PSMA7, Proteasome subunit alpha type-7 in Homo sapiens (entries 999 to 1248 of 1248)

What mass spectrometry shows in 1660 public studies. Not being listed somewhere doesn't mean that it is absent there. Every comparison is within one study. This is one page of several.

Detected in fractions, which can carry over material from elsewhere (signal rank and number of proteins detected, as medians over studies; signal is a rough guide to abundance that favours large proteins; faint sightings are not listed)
- monocyte-derived macrophages, culture medium [no. 200 of 930 (1 study)]
- LN-308 cells, culture medium [no. 220 of 1100 (1 study)]
- middle frontal gyrus, membranes [no. 280 of 1700 (1 study)]
- HEK293F cells, nucleus [no. 480 of 5100 (1 study)]
- saliva, extracellular vesicles [no. 180 of 660 (1 study)]
- RPE1 cells, DNA-protein cross-links [no. 320 of 2200 (1 study)]
- dental pulp stem cells, culture medium [no. 330 of 2300 (1 study)]
- MRC-5 cells, membranes [no. 210 of 870 (1 study)]
- nasal epithelial cells, mucus [no. 440 of 4000 (1 study)]
- BEAS-2B cells, nucleus [no. 420 of 3600 (1 study)]
- keratinocytes, culture medium [no. 260 of 1400 (2 studies, 220 to 300)]
- bronchial epithelial cells, mucus [no. 450 of 4000 (1 study)]
- MDA-MB-231 cells, sheddome supernatant [no. 330 of 2100 (1 study)]
- brain microvascular endothelial cells, extracellular vesicles [no. 290 of 1500 (3 studies, 180 to 780)]
- HIPEC cells, extracellular vesicles [no. 350 of 2200 (1 study)]
- liver, S9 fraction [no. 220 of 850 (1 study)]
- 16HBE14o- cells, microvesicles (Homo sapiens with Mycobacteroides abscessus) [no. 510 of 4500 (1 study)]
- K562 cells, SMA-resistant membranes [no. 200 of 710 (1 study)]
- frontal cortex, high-speed pellet [no. 250 of 1100 (1 study)]
- dermis, salt-extractable matrix [no. 190 of 640 (1 study)]
- JEG-3 cells, extracellular vesicles [no. 310 of 1600 (1 study)]
- bronchoalveolar lavage fluid, depleted of abundant proteins [no. 270 of 1200 (2 studies, 190 to 350)]
- T-47D cells, extracellular vesicles [no. 200 of 690 (1 study)]
- Jurkat cells, SMA-resistant membranes [no. 300 of 1500 (1 study)]
- MCF-7 cells, extracellular vesicles [no. 360 of 2000 (4 studies, 200 to 460)]
- HCT116 cells, nucleus [no. 440 of 2900 (2 studies, 410 to 470)]
- C91/PL cells, virions (Homo sapiens with Human T-lymphotropic virus 1) [no. 370 of 2100 (1 study)]
- PC-3 cells, membranes [no. 550 of 4600 (1 study)]
- H1975 cells, culture medium [no. 280 of 1200 (1 study)]
- MDA-MB-231 cells, nucleus [no. 560 of 4600 (1 study)]
- U2OS cells, mitochondrial membranes [no. 500 of 3600 (1 study)]
- cerebral organoids, extracellular vesicles [no. 290 of 1300 (1 study)]
- HS-5 cells, culture medium [no. 360 of 1900 (1 study)]
- brain, extracellular vesicles [no. 410 of 2400 (2 studies, 390 to 430)]
- stem cells from human exfoliated deciduous teeth, culture medium [no. 380 of 2100 (1 study)]
- trophectoderm stem cells, extracellular vesicles [no. 400 of 2300 (1 study)]
- NLF cells, plasma membrane [no. 560 of 4300 (1 study)]
- fibroblasts, mitochondria-enriched membranes [no. 470 of 3100 (1 study)]
- HEK293T cells, culture medium [no. 340 of 1600 (1 study)]
- primary hepatocytes, culture medium [no. 260 of 870 (1 study)]
- Expi293F cells, extracellular vesicles [no. 470 of 2900 (1 study)]
- ascites, extracellular vesicles [no. 430 of 2400 (2 studies, 230 to 630)]
- SH-SY5Y cells, plasma membrane [no. 610 of 4600 (1 study)]
- KM12L4a cells, culture medium [no. 470 of 2700 (1 study)]
- IMR-5 cells, plasma membrane [no. 630 of 4500 (1 study)]
- naive pluripotent stem cells, chromatin [no. 700 of 5600 (1 study)]
- retina, RIPA buffer extract [no. 640 of 4600 (1 study)]
- 16HBE14o- cells, microvesicles [no. 580 of 3800 (1 study)]
- bone marrow mesenchymal stromal cells, culture medium [no. 420 of 1900 (1 study)]
- hippocampus, RIPA buffer extract [no. 620 of 4200 (1 study)]
- H1703 cells, culture medium [no. 330 of 1100 (1 study)]
- U2OS cells, microtubule-enriched residue [no. 530 of 2800 (1 study)]
- ARPE-19 cells, extracellular vesicles [no. 420 of 1700 (1 study)]
- MDA-MB-231 cells, membranes [no. 660 of 4300 (1 study)]
- brain, sarkosyl-insoluble fraction [no. 510 of 2500 (1 study)]
- A549 cells, early endosomes (Homo sapiens with Influenza A virus) [no. 880 of 7400 (1 study)]
- blood plasma, extracellular vesicles [no. 390 of 1500 (3 studies, 210 to 410)]
- angular gyrus, sarkosyl-insoluble fraction [no. 900 of 7500 (1 study)]
- OE21 cells, culture medium [no. 360 of 1200 (1 study)]
- umbilical vein endothelial cells, mitochondria (Homo sapiens with Acinetobacter baumannii) [no. 530 of 2600 (1 study)]
- NBL-S cells, plasma membrane [no. 740 of 4800 (1 study)]
- MCF10A cells, extracellular vesicles [no. 500 of 2100 (1 study)]
- substantia nigra, neuromelanin granules [no. 460 of 1800 (1 study)]
- MOLM-14 cells, extracellular vesicles [no. 590 of 2800 (1 study)]
- kidney organoids, extracellular matrix [no. 670 of 3500 (1 study)]
- IMR-90 cells, insoluble fraction [no. 960 of 7300 (1 study)]
- virions (Human betaherpesvirus 5 with Homo sapiens) [no. 600 of 2800 (1 study)]
- skin, cellular extract [no. 440 of 1500 (1 study)]
- primary NK cells, extracellular vesicles [no. 480 of 1700 (1 study)]
- HEK293F cells, sucrose cushion pellet [no. 520 of 2000 (1 study)]
- HD-MB03 cells, nucleus [no. 540 of 2200 (1 study)]
- HCT116 cells, membranes [no. 650 of 3100 (2 studies, 630 to 660)]
- appendix, lysosome-enriched fraction [no. 540 of 2100 (1 study)]
- KE-37 cells, centrosomes [no. 650 of 3000 (1 study)]
- platelets, secretome [no. 520 of 1900 (1 study)]
- white matter, extracellular vesicles [no. 730 of 3500 (1 study)]
- SK-N-BE(2)-C cells, plasma membrane [no. 870 of 4900 (1 study)]
- skin, amyloid fibril extract [no. 550 of 1900 (1 study)]
- iPSC-derived motor neurons, synaptosomes [no. 740 of 3300 (1 study)]
- cerebral cortex, synaptoneurosomes [no. 940 of 5400 (1 study)]
- DOK cells, migrasomes [no. 620 of 2300 (1 study)]
- induced pluripotent stem cells, mitochondria-enriched membranes [no. 750 of 3300 (1 study)]
- urine, extracellular vesicles [no. 650 of 2300 (2 studies, 470 to 830)]
- liver, low-speed pellet [no. 820 of 3600 (1 study)]
- virions (Zaire ebolavirus with Homo sapiens) [no. 790 of 3300 (1 study)]
- LAPC-4 cells, extracellular vesicles [no. 1100 of 5600 (1 study)]
- SK-N-AS cells, plasma membrane [no. 930 of 4400 (1 study)]
- HEK293T cells, mitochondria [no. 770 of 2800 (1 study)]
- AMO-1 cells, cell surface [no. 850 of 3300 (1 study)]
- K562 cells, lysosomal insoluble fraction [no. 900 of 3600 (1 study)]
- HEK293T cells, lysosomes [no. 770 of 2600 (1 study)]
- iPSC-derived cardiac fibroblast matrix, decellularized extracellular matrix [no. 1200 of 5700 (1 study)]
- blood plasma, depleted of abundant proteins [no. 960 of 3900 (2 studies, 640 to 1300)]
- SH-SY5Y cells, mitochondria [no. 830 of 3000 (1 study)]
- spinal cord, synaptoneurosomes [no. 1200 of 5500 (1 study)]
- fibroblasts, nucleus [no. 1300 of 6600 (1 study)]
- fibroblasts, nucleus (Homo sapiens with Murine respirovirus) [no. 1300 of 6600 (1 study)]
- SU-DHL-5 cells, chromatin [no. 920 of 3400 (1 study)]
- RPMI 8226 cells, cell surface [no. 980 of 3400 (1 study)]
- NB-EBC1 cells, plasma membrane [no. 1200 of 5000 (1 study)]
- engineered vascular tissue, ECM-enriched extract (guanidine) [no. 1600 of 7800 (1 study)]
- HEK293 cells, mitochondria [no. 1700 of 7000 (2 studies, 1600 to 1900)]

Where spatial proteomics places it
- proteasome [U2OS cells, Flp-In 293 cells, HEK293 cells, iPSC-CMs, CFBE41o- cells, A549 cells]
- cytoplasm [MRC-5 cells, fibroblasts, HCT116 cells]

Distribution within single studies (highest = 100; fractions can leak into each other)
- stratum corneum 100, epidermis 44, subcutis 32, dermis 22
- SD-1 cells 100, MM1 cells 91, KG-1a cells 89, OCI-AML5 cells 82, down to ML-2 cells 32
- COG-LL-394h cells 100, TALL-104 cells 83, DND-41 cells 83, ALL-PO cells 79, down to Kasumi-2 cells 50
- fractions of trophectoderm stem cells: whole 100, extracellular vesicles 67, nanovesicles 25
- MIA PaCa-2 cells 100, PANC-1 cells 76, SW1990 cells 62, Panc 10.05 cells 47, down to HPAC cells 40
- fractions of blood plasma: extracellular vesicles 100, whole 9
- red blood cells 100, reticulocytes 51, bone marrow reticulocytes 33
- fractions of neural stem cells: cytosol 100, whole 98, nucleus 24
- fractions of DiFi cells: heavy extracellular vesicles 100, non-vesicular fraction 97, extracellular vesicles 7
- fractions of HEK293T cells: REEP5-positive ER membrane vesicles 100, microsomes 85, whole 46
- fractions of HEK293T cells: microsomes 100, SEC61b-positive ER membrane vesicles 86, whole 54
- fractions of MDA-MB-231 cells: large extracellular vesicles 100, blebbisomes 74, motile vesicles 54, small extracellular vesicles 31

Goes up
- term vs second trimester gestation, in extracellular vesicles isolated from human amniotic fluid: 2.1x (n=6)
- activated platelet-rich plasma vs platelet-poor plasma, in blood plasma fractions of elderly patients after depletion of abundant proteins: 7.4x (n=32)
- COVID-19 patients vs healthy controls, in high-abundance-protein-depleted serum from adult humans: 1.8x (n=7)
- SARS-CoV-2 infection (24 h) vs mock, in human Calu-3 cells: 1.5x (n=3)
- day 43 vs day 0 of differentiation, in human cerebral organoids derived from stem cells: 1.3x (n=4)
- day 70 vs day 0 of differentiation, in human cerebral organoids derived from stem cells: 1.4x (n=4)
- day 120 vs day 0 of differentiation, in human cerebral organoids derived from stem cells: 1.4x (n=4)
- subarachnoid hemorrhage vs control, in cerebrospinal fluid from human patients: 1.9x (n=4)
- interferon gamma (600 ng/ml, 48 h) vs DMSO vehicle control, in colorectal cancer patient-derived organoid cells expanded in culture: 1.3x (n=3)
- 3D bioreactor vs 2D plate culture, exomeres, in conditioned medium of human DiFi colorectal cancer cells: 2.3x (n=3)
- heat shock vs control, in crude chromatin fraction of human HEK293 cells: 4.7x (n=3)
- heat shock followed by recovery vs control, in crude chromatin fraction of human HEK293 cells: 3.8x (n=3)
- Httex1 72Q-GFP vs GFP alone, in urea-soluble insoluble fraction of human HEK293 cells transfected with huntingtin exon 1 constructs: 3.5x (n=3)
- MG132 vs DMSO in cysteine-free medium, in human HEK293T cells: 1.9x (n=4)
- HNF4A DNA-binding domain deletion vs wild type, at day 16, in immature hepatocytes (day 16 of differentiation) derived from human embryonic stem cells: 1.5x (n=4)
- dengue virus 2 infection vs mock, in empty-vector control cells, in human Huh7.5 hepatoma cells transduced with lentivirus: 1.5x (n=5)
- day 7 vs day 0 of differentiation, in human imBMEP-A immortalized bone marrow erythroid progenitor cells: 1.7x (n=8)
- aneurysm tissue without thrombus vs control aorta, in infrarenal abdominal aorta tissue from human adults: 2x (n=5)
- Crohn's disease vs healthy control, in intestinal biopsies (ileum or colon) from newly diagnosed, treatment-naive patients and healthy controls: 1.6x (n=67)
- ATP6V1E1 knockdown vs non-targeting control, in lysosomes isolated by Lyso-IP from human K562 CRISPRi cells (total lysosomal extract): 1.6x (n=3)
- palbociclib (7 days) vs DMSO, in serum-free culture medium of human MDA-MB-231 breast cancer cells: 1.4x (n=3)
- 100 nM crenolanib vs DMSO control, in extracellular vesicles secreted by human MOLM-14 acute myeloid leukemia cells: 1.5x (n=3)
- 10 nM crenolanib plus 50 nM HPI-1 vs DMSO control, in extracellular vesicles secreted by human MOLM-14 acute myeloid leukemia cells: 1.4x (n=3)
- 3D neurosphere culture vs 2D monolayer culture, in iPSC-derived neural stem cells from human donors: 1.3x (n=5)
- erythrocytes vs circulating reticulocytes, in human erythrocytes isolated from peripheral blood vs human circulating reticulocytes isolated from peripheral blood: 2x (n=4)
- periodontitis vs periodontally healthy, in whole saliva of adults aged 55-64 years: 2.3x (n=15)
- differentiated vs undifferentiated, wild type, in human SH-SY5Y neuroblastoma cells: 1.7x (n=3)
- abrocitinib 4 weeks vs before treatment, lesional skin, in skin tape strips from adults with moderate-to-severe atopic dermatitis, abrocitinib arm: 2.5x (n=11)
- postoperative leakage vs no leakage, day 1 after surgery, in postoperative abdominal drain fluid from patients after pancreatic surgery: 1.8x (n=14)
- postoperative leakage vs no leakage, day 3 after surgery, in postoperative abdominal drain fluid from patients after pancreatic surgery: 1.6x (n=14)
- Sjögren's syndrome dry eye vs healthy subjects, in tear fluid collected on Schirmer strips from human adults: 1.9x (n=6)
- H2O2 (60 min) vs untreated, in chromatin fraction of human U2OS cells: 1.5x (n=4)
- reconditioning with whole blood vs decellularized, in tissue-engineered human veins: 1.9x (n=15)

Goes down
- dBET6-resistant vs parental, in human A1847 ovarian cancer cells: 1.5x (n=4)
- 4 months after COVID-19 vs acute phase, in serum from human adults depleted of abundant proteins: 2.4x (n=16)
- adipogenic differentiation (14 days) vs undifferentiated, in human bone marrow-derived mesenchymal stromal cells expanded in culture: 2.1x (n=5)
- bone marrow (immature) reticulocytes vs circulating reticulocytes, in human bone marrow reticulocytes vs human circulating reticulocytes isolated from peripheral blood: 1.6x (n=4)
- wild-type anastellin (30 µM, 24 h) vs untreated, in conditioned basal media from primary human coronary artery smooth muscle cells: 2.6x (n=3)
- cortical organoids (BrainPhys medium) vs undifferentiated iPSCs, in 10-week cortical organoids differentiated from human induced pluripotent stem cells vs human induced pluripotent stem cells (UCLiOO017-A-1 line): 1.5x (n=3)
- STM METTL3 inhibitor vs DMSO, in secreted proteins in conditioned medium of cultured human cells: 2.4x (n=4)
- STM METTL3 inhibitor vs DMSO, in cultured human cells: 1.3x (n=4)
- MERS-CoV infection (24 h) vs mock, in human Huh7 hepatoma cells: 1.3x (n=3)
- day 7 of differentiation vs day 0 iPSCs, in human Ff-I01 iPSCs differentiated into hepatocyte-like cells in 2D culture: 1.4x (n=3)
- day 9 of differentiation vs day 0 iPSCs, in human Ff-I01 iPSCs differentiated into hepatocyte-like cells in 2D culture: 1.4x (n=3)
- day 11 of differentiation vs day 0 iPSCs, in human Ff-I01 iPSCs differentiated into hepatocyte-like cells in 2D culture: 1.7x (n=3)
- day 13 of differentiation vs day 0 iPSCs, in human Ff-I01 iPSCs differentiated into hepatocyte-like cells in 2D culture: 2x (n=3); this study has 2 more such comparisons
- TGF-β1 (48 h) vs untreated, in culture medium of human kidney PDGFRβ+ mesenchymal cells: 1.4x (n=3)
- TGF-β1 (96 h) vs untreated, in culture medium of human kidney PDGFRβ+ mesenchymal cells: 1.5x (n=3)
- differentiation day 3 (72 h) vs proliferating myoblasts (day -1), in immortalized human KM155C25 skeletal muscle satellite cells: 1.6x (n=3)
- differentiation day 4 (96 h) vs proliferating myoblasts (day -1), in immortalized human KM155C25 skeletal muscle satellite cells: 1.6x (n=3)
- NEDD4 siRNA knockdown vs control siRNA, in human MDA-MB-231 breast cancer cells: 1.4x (n=3)
- doxycycline-induced CDS2 knockout vs DMSO vehicle, in human OMM2.5 uveal melanoma cells expressing Cas9 with a doxycycline-inducible CDS2 sgRNA: 1.6x (n=3)
- late-stage vs early-stage model, in bioprinted 3D vascularized placenta barrier tissue models made from primary human trophoblasts and stroma cells: 1.7x (n=3)
- blood frozen at -80 °C for 21 days vs fresh, ghosts, in hemoglobin-depleted erythrocyte ghosts from human donor blood: 67x (n=3)
- blood frozen at -80 °C for 21 days vs fresh, extruded vesicles, in erythrocyte membrane vesicles extruded from ghosts of human donor erythrocytes: 30x (n=3)
- blood frozen at -80 °C for 21 days vs fresh, ultracentrifuged vesicles, in erythrocyte membrane vesicles from human donor erythrocytes, purified by ultracentrifugation on a citrate cushion: 21x (n=3)
- day 18 vs day 0 of neuronal induction, 3D culture, in human ReNcell neural stem cells differentiated into neurons: 1.5x (n=2)
- TNF plus Smac mimetic plus IDN-6556 (7 h) vs untreated, in culture supernatant of human U937 cells: 2x (n=4)
- IDN-6556 added to TNF plus Smac mimetic (7 h), in culture supernatant of human U937 cells: 2.3x (n=4)

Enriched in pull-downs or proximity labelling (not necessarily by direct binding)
- FLAG-RSK3 pull-down vs empty FLAG vector pull-down, in anti-FLAG pull-downs from human 293GP cells: 7.5x (n=3)
- extracellular vesicles vs conditioned medium, in extracellular vesicles from primary human adipose-derived stem/stromal cells cultured in serum-free medium vs conditioned medium of primary human adipose-derived stem/stromal cells cultured in serum-free medium: quantified only in ASC vesicles (n=3)
- TCL1A antibody pull-down vs IgG isotype control, in immunoprecipitates from human chronic lymphocytic leukemia cells vs immunoprecipitates from human B-cell lysates: quantified only in CLL TCL1A IP (n=3)
- full-length MKLP2-GFP pull-down vs GFP alone, in GFP pull-downs from human cells: quantified only in MKLP2 full-length (n=3)
- TXNDC15-GFP pull-down vs control IP, in GFP pull-downs from human cultured epithelial cells: 29x (n=2)
- extracellular vesicles vs conditioned medium, in extracellular vesicles from primary human dermal fibroblasts cultured in serum-free medium vs conditioned medium of primary human dermal fibroblasts cultured in serum-free medium: 4.8x (n=3)
- PSMB4-tagged pull-down vs untagged wild-type control, not crosslinked, in streptavidin pull-downs from human HCT116 cells: 910x (n=3)
- RPN11-tag pull-down vs untagged wild-type control, both crosslinked, in streptavidin pull-downs from human HCT116 cells: 210x (n=2)
- RPN11-biotin pull-down vs untagged wild-type control, not crosslinked, in streptavidin pull-downs from human HCT116 cells: 320x (n=2)
- RPN1-biotin pull-down vs untagged wild-type control, not cross-linked, in streptavidin pull-downs from human HCT116 cells: 690x (n=2)
- biotin-tagged PSMB4 pull-down vs untagged wild-type control, both crosslinked, in streptavidin pull-downs from in situ SDA-photo-crosslinked human HCT116 cells: 230x (n=3)
- PP1alpha pull-down vs GFP alone, in Strep-Tactin pull-downs from human HEK293 Flp-In T-REx cells stably expressing Strep-HA tagged bait proteins: 2.4x (n=3)
- ubiquitin bait vs empty beads, in affinity enrichments from human HEK293 cell extracts: 8.7x (n=3)
- pS65-ubiquitin bait vs empty beads, in affinity enrichments from human HEK293 cell extracts: 2.4x (n=3)
- non-hydrolyzable pS65-ubiquitin bait vs empty beads, in affinity enrichments from human HEK293 cell extracts: 3.3x (n=3)
- PSMA4-miniTurbo pull-down vs miniTurbo-only control pull-down, both untreated, in streptavidin pull-downs of biotinylated proteins from human HEK293 (Flp-In T-REx) cells expressing PSMA4-miniTurbo vs streptavidin pull-downs of biotinylated proteins from human HEK293 (Flp-In T-REx) cells expressing miniTurbo alone: 13x (n=4)
- SLC12A6 pull-down vs GFP-SH control pull-down, in Strep-Tactin pull-downs from human HEK293 cells with doxycycline-induced tagged protein expression: 5.7x (n=2)
- SLC6A8 wild-type pull-down vs GFP alone, in Strep-Tactin pull-downs from human HEK293 Jump-In cells expressing Strep-HA tagged bait: 8.9x (n=2)
- GFP-NRBP1 pull-down vs wild-type cells (no GFP), untreated, in anti-GFP pull-downs from human HEK293 cells: 2.5x (n=5, technical repeats)
- hydroxylamine-treated (S-palmitoylated protein enrichment) vs no hydroxylamine control, in acyl-biotin exchange streptavidin pull-downs from human HEK293 cells: 15x (n=4)
- HA-ACKR3 pull-down vs empty plasmid mock pull-down, in anti-HA pull-downs from human HEK293T cells transiently transfected with plasmid: 17x (n=3)
- mature ISG15 bait vs eDHFR bait, both with interferon-α for 24 h, in anti-FLAG Virotrap particle pull-downs from human HEK293T cells: 4.2x (n=4)
- non-conjugatable ISG15 bait vs eDHFR bait, both with interferon-α for 24 h, in anti-FLAG Virotrap particle pull-downs from human HEK293T cells: 4.2x (n=4)
- ISG15 precursor bait vs eDHFR bait, both with interferon-α for 24 h, in anti-FLAG Virotrap particle pull-downs from human HEK293T cells: 3.5x (n=4)
- ubiquitin pull-down vs empty beads, in Strep-Tactin pull-downs from human HEK293T cell lysate: 6.2x (n=3)
- Strep-tagged ubiquitin pull-down vs empty beads, in Strep-Tactin pull-downs from human HEK293T whole cell extract: 11x (n=3)
- GFP-TRIB2 pull-down vs GFP alone, in anti-GFP pull-downs from human HEK293T cells transiently expressing GFP-fusion proteins: 38x (n=3)
- PSMA4-BirA* pull-down vs BirA* alone, in streptavidin pull-downs from human HEK293T (Flp-In T-REx 293) cells with tetracycline-induced expression of the biotin ligase BirA*, grown with biotin: 44x (n=4)
- UBXN6 full-length pull-down vs eDHFR control, in Virotrap particle anti-FLAG pull-downs from human HEK293T cells: 2.1x (n=3)
- ZFAND1 full-length pull-down vs eDHFR control, in Virotrap particle anti-FLAG pull-downs from human HEK293T cells: 5.8x (n=3)
- ZFAND1 N-terminal proteoform pull-down vs eDHFR control, in Virotrap particle anti-FLAG pull-downs from human HEK293T cells: 4.8x (n=3)
- GPER1-APEX2 proximity labelling vs APEX2-NES control, in streptavidin pull-downs of biotinylated proteins from human HEK293T cells transiently expressing APEX2 fusion proteins: 2.6x (n=3)
- GPER1-APEX2 with estradiol vs APEX2-NES control, in streptavidin pull-downs of biotinylated proteins from human HEK293T cells transiently expressing APEX2 fusion proteins: 2.5x (n=3)
- Flag-p62 pull-down vs empty vector pull-down, in anti-Flag pull-downs from human HEK293T cells: 7.8x (n=3)
- HBc-HA pull-down vs empty vector control pull-down, in anti-HA pull-downs from human HepG2-NTCP cells transfected with empty vector or HA-tagged hepatitis B virus core protein: 7.2x (n=3)
- probe XO44 (2 µM, 1 h) vs DMSO, in probe-labelled proteins enriched by NeutrAvidin pull-down from human Jurkat cells: 2.5x (n=3)
- 1 µM XO44 probe vs no probe (DMSO only), in XO44 probe pull-downs from human MV4-11 cells: 5.1x (n=2)
- surface-biotinylated capture vs control capture, hypoxia, in streptavidin pull-downs from patient-derived glioblastoma culture U3017MG: quantified only in Surface hypoxia (n=3)
- MX2-TurboID fusion vs TurboID released from MX2 (T2A control), no interferon, in streptavidin pull-downs of biotinylated proteins from human U87-MG cells expressing doxycycline-induced MX2 constructs with TurboID: quantified only in MX2 -IFN (n=4)
- MX2-TurboID fusion vs TurboID released from MX2 (T2A control), both infected with HSV-1, in streptavidin pull-downs of biotinylated proteins from human U87-MG cells expressing doxycycline-induced MX2 constructs with TurboID: quantified only in MX2 HSV-1 (n=4)
- surface-biotinylated capture vs control capture, hypoxia, in streptavidin pull-downs from human U87MG glioma cells: 5.9x (n=3)

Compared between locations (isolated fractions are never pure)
- late vs early endosomes, infected without amphotericin B, in Homo sapiens A549 cells: 2.2x higher (n=3)
- adipocyte-fraction EVs vs stromal vascular fraction EVs, in Homo sapiens extracellular vesicles: 1.7x lower (n=11)
- density fraction 4 (endo-lysosomal-enriched EVs) vs fraction 1 (plasma membrane-enriched EVs), in extracellular vesicles isolated by density gradient from postmortem brain tissue of individuals with Alzheimer's disease: 1.9x lower (n=8)
- CAF secretome vs colorectal cancer cell secretome, in Homo sapiens culture medium: 1.5x lower (n=9)
- nucleus vs cytosol, resting cells, in Homo sapiens CD4+ T cells: 2.7x lower (n=3)
- membrane/organelle fraction vs cytosol, resting cells, in Homo sapiens CD4+ T cells: 1.8x lower (n=3)
- nucleus vs cytoplasm in mock-infected cells, in Homo sapiens cultured cells: 7x lower (n=4)
- exomeres vs extracellular vesicle pellet, 2D culture, in conditioned medium of human DiFi colorectal cancer cells: 2.6x higher (n=3)
- supermeres vs extracellular vesicle pellet, 2D culture, in conditioned medium of human DiFi colorectal cancer cells: 5.8x lower (n=3)
- exomeres vs extracellular vesicle pellet, 3D culture, in conditioned medium of human DiFi colorectal cancer cells: 2.8x higher (n=3)
- supermeres vs extracellular vesicle pellet, 3D culture, in conditioned medium of human DiFi colorectal cancer cells: 3.2x lower (n=3); this study has 2 more such comparisons
- nuclear vs cytoplasmic fraction, mock-infected, in Homo sapiens foreskin fibroblasts: 1.6x higher (n=3)
- nuclear fraction vs cytoplasmic fraction, in Homo sapiens HEK293F cells: 2.1x lower (n=4)
- microsomes vs cell lysate, in human HEK293T cells expressing cleavable epitope-tagged REEP5: 1.7x higher (n=3)
- microsomes vs cell lysate, in human HEK293T cells expressing cleavable epitope-tagged SEC61b: 1.7x higher (n=3)
- MCF-7 vs HEK293 cells, in Homo sapiens: 1.6x higher (n=3)
- MoVes vs small EVs, in extracellular vesicles from human MDA-MB-231 breast cancer cells: 1.8x higher (n=3)
- nucleus vs whole cell input, in human neural stem cells: 3.5x lower (n=4)
- nucleus vs cytosol, in human neural stem cells: 3.9x lower (n=4)
- small extracellular vesicles vs cell lysate, in human SW480 colorectal cancer cells: 1.9x lower (n=3)
- large extracellular vesicles vs cell lysate, in human SW480 colorectal cancer cells: 1.7x lower (n=3)
- small membrane-bound remnants vs cell lysate, in human SW480 colorectal cancer cells: 1.6x lower (n=3)
- small extracellular vesicles vs cell lysate, in human SW620 colorectal cancer cells: 4x lower (n=3)
- large extracellular vesicles vs cell lysate, in human SW620 colorectal cancer cells: 2.2x lower (n=3)
- small membrane-bound remnants vs cell lysate, in human SW620 colorectal cancer cells: 1.7x lower (n=3)
- extruded nanovesicles vs whole cell lysate, in Homo sapiens trophectoderm stem cells: 4.8x lower (n=5)

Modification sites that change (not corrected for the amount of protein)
- K115 acetylation (O14818): HDAC3 knockout with catalytically inactive HDAC3 vs wild type, in human HAP1 cells: 1.8x lower (n=3)
- K115 ubiquitination (GlyGly on lysine) (O14818): serpinc1 overexpression vs control lentivirus, in human HepG2 cells stably transduced with lentivirus: 1.9x lower (n=3)
- K157 acetylation (O14818): HDAC3 knockout with catalytically inactive HDAC3 vs wild type, in human HAP1 cells: 1.4x lower (n=3)
- K236 acetylation (O14818): HDAC3 knockout with catalytically inactive HDAC3 vs wild type, in human HAP1 cells: 1.5x lower (n=3)
- K241 acetylation (O14818): HDAC3 knockout with catalytically inactive HDAC3 vs wild type, in human HAP1 cells: 1.5x lower (n=3)
- K52 acetylation (O14818): MS-275 (3 µM, 24 h) vs untreated, in human HAP1 cells: 1.3x higher (n=3)
- K52 acetylation (O14818): HDAC3 knockout with catalytically inactive HDAC3 vs wild type, in human HAP1 cells: 1.4x lower (n=3)
- K52 ubiquitination (GlyGly on lysine) (O14818): serpinc1 overexpression vs control lentivirus, in human HepG2 cells stably transduced with lentivirus: 3.2x lower (n=3)